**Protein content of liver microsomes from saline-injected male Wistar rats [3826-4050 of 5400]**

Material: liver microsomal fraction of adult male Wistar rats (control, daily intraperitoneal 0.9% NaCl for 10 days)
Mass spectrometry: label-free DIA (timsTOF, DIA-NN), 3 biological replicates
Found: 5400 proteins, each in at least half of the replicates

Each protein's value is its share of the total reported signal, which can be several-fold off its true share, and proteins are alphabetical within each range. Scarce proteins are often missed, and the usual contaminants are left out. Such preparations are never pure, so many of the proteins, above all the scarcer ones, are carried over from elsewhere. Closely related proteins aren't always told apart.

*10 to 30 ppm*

A0ABK0LGP7 Ig-like domain-containing protein
AABR07044388.2
Aacs
Abhd17a
Acp3
Acp5
Acyp1
Adap2
Adcy5
Ankh
Ankzf1
Apoc4
Apol9a
Apon
Arhgef7
Atad2b
Bag2
Bag5
Bst1
Bysl
Caap1
Casd1
Cdc27
Cdc42ep1
Cdkal1
Cfhr1
Chlsn
Clec4g
Cnot7
Coa7
Cog1
Cog5
Col4a1
Cops5
Copz2
Cpne8
Cpsf7
Cryzl2
Cstf3
Cul4b
Cul5
Cux1
Czib
Ddah2
Ddx56
Dennd10
Deptor
Dis3
Drg1
Eepd1
Efr3a
Eif3j
Eif4b
Eif4e2
Eif4g2
Eipr1
Elmo2
Elovl6
Endod1
ENSRNOG00000065459
ENSRNOG00000070244
Entpd1
Erbin
Exosc1
Faf1
Fam120c
Fam20a
Fam20c
Fam91a1
Fbxl20
Fcsk
Fuca1
Galns
Gan
Gart
Gbp7
Gch1
Gck
Ggact
Glrx2
Glt8d1
Gpnmb
Hamp
Hdac6
Hmgb3
Hspbp1
Hycc2
Icmt
Idh3g
Ido2
Igfbp3
Inhbe
Ino80
Ints6
Iqsec1
Jpt2
Kpna1
Lipe
Lmbrd1
Lyve1
Maea
Map2k3
Map3k20
Mcm3ap
Mcoln1
Mdn1
Med11
Med17
Med24
Med30
Mfsd6
Micu2
Minpp1
Mkrn2
Mlst8
Mlxipl
Mmp19
Mon1a
Mppe1
Mvk
Myh11
Nags
Nectin2
Niban1
Nrm
Nsun2
Nudt2
Nudt9
Nup133
P3h1
Pam
Pcnt
Pf4
Phldb2
Pik3c3
Pin4
Plscr3
Plxna2
Pop7
Ppip5k2
Ppp1r7
Ptdss2
Ptprj
Ptprk
Pusl1
Q6AY64 UPF0669 protein C6orf120 homolog
Qki
Qpctl
Rab11fip5
Rad21
Rad50
Rad51d
Ralgapa2
Rbm42
Rbm5
Rce1
Rcn3
Rdh13
Reep4
Retreg1
Rnf185
Rock1
Rrp1b
Scaf4
Scap
Scrn3
Scyl2
Sdcbp
Selenoo
Set
Sf1
Siglec1
Slc12a7
Slc22a8
Slc25a25
Slc25a32
Slc30a10
Slc35a1
Slc37a2
Slc4a4
Sltm
Smap1
Smpdl3a
Snx19
Snx25
Sorbs2
Sp110
St6galnac6
Stard5
Stk4
Strip1
Stx2
Stxbp1
Supt20h
Syf2
Tasor
Tfam
Thy1
Tjp1
Tlcd1
Tmcc1
Tmem134
Tmem161b
Tmem209
Tnpo2
Tnrc6b
Tor1b
Tpk1
Tpm2
Tppp
Trappc5
Trex1
Trim3
Trim30d
Trip11
Ube2j2
Ubr1
Upf2
Usp14
Usp47
Vps13a
Wfdc2
Yipf2
Ywhab
Zdhhc17